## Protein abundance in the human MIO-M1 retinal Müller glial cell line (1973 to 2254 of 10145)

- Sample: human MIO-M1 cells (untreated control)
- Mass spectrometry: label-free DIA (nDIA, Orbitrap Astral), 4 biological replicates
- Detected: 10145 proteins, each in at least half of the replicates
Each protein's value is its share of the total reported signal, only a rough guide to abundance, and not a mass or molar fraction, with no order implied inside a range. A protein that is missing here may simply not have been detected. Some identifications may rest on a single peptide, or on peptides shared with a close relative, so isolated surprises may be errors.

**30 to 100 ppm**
AARSD1; ABRACL; ACOT1; ACSL4; ACTR1B; ACY1; ACYP1; ADD3; ADPGK; AKR1C3; AKR7L; ALDH1L2; ANKFY1; AP1S2; APOO; ARHGAP17; ARHGEF1; ARL6IP4.
ARPIN; ATF1; ATP13A1; ATP6AP1; BCAS2; BCAT2; BCL2L13; BOP1; CBFB; CCAR1; CDC27; CDH2; CDK5; CELF1; CEP170; CFDP1; CHD3; CHERP.
CHMP2A; CISD2; CLASP1; CLPTM1L; COASY; COX6A1; CPS1; CSNK1A1; CSTF3; CTNNBL1; CUL1; CUL3; CYB5A; DAB2; DAP; DARS2; DCK; DCTD.
DDRGK1; DDX18; DENR; DERA; DERL1; DHX30; DIS3; DNAJA3; DNAJC19; DNAJC3; DPM3; DRG2; DST; EIF2B4; EIF2B5; ENDOD1; ENSA; EPS8L2.
ERGIC1; EXOSC9; FBLIM1; FDFT1; FIP1L1; FN3KRP; FUBP3; GALE; GAPVD1; GET4; GFPT2; GLRX5; GLUL; GMPPA; GOLGA2; GOPC; GORASP2; GTF2F1.
GTPBP4; GUK1; GYG1; HAT1; HBS1L; HDAC2; HDDC2; HERC4; HIBCH; HINT2; HMOX2; HNRNPH2; HTT; IDH3B; IGBP1; IGFBP7; IL18; IMP3.
INF2; IRF2BP2; IST1; ITGAV; KDM1A; KIF2A; KLC1; KLC4; KPNA5; KRT1; KRT8; LAMB1; LANCL2; LARP4; LCLAT1; LMAN2L; LRRFIP1; LUC7L3.
MACF1; MCRIP1; MEMO1; MFGE8; MIEN1; MME; MOV10; MRI1; MRPL17; MRPL22; MRPL3; MRPL33; MRPL34; MRPL37; MRPL43; MRPL50; MSTO1; MTCH1.
MYO1D; MYO1E; NAA15; NADK2; NCAPD2; NCK1; NDUFAF3; NDUFB1; NDUFB11; NDUFB4; NDUFB9; NDUFC2; NDUFS7; NELFB; NEU1; NFS1; NIP7; NIPSNAP2.
NMD3; NOB1; NT5C2; NTPCR; NUDCD1; NUDT4; NUP37; NUP43; NUP88; OGA; OGFR; OGT; OSBP; OSBPL10; OSBPL9; P3H3; PALM2AKAP2; PALS2.
PARP4; PAWR; PAXBP1; PCBD1; PCOLCE; PDGFRB; PHPT1; POLA1; POLDIP3; POLR2E; POLR2G; POLR2J; PPIE; PPP1R10; PPP3CA; PPP4R1; PREP; PRKAG2.
PROCR; PRPF3; PRPF31; PRPSAP2; PSAP; PSMB8; PSMD10; PTPN12; PURB; QTRT1; RAB22A; RAB34; RAB3GAP2; RACGAP1; RAE1; RBM10; RBM17; RBM28.
RELA; RGPD4; RGPD8; RHOT2; ROCK2; RP2; RPL36A; RPRD1B; RRAS2; RRP1; RRP15; RRS1; SAFB; SAMM50; SAP30BP; SCPEP1; SCRIB; SCYL1.
SERPINE1; SFXN3; SH3GL1; SH3PXD2B; SIX5; SLC12A2; SLC27A4; SLC30A7; SMARCA1; SMARCA4; SMCHD1; SNAP23; SNW1; SORBS3; SPCS1; SPR; STK26; STOM.
SUCLA2; TAPBP; TBC1D15; TBC1D5; TBL3; TCEA2; TCERG1; THOC6; TK1; TMEM258; TOLLIP; TOR1A; TST; TTC21A; TTLL12; UBLCP1; UBXN4; UCHL5.
UCK2; UQCR11; UROD; UTP14A; VMA21; VPS4A; VRK1; WASL; WDR12; WDR18; YIPF5; ZNF326.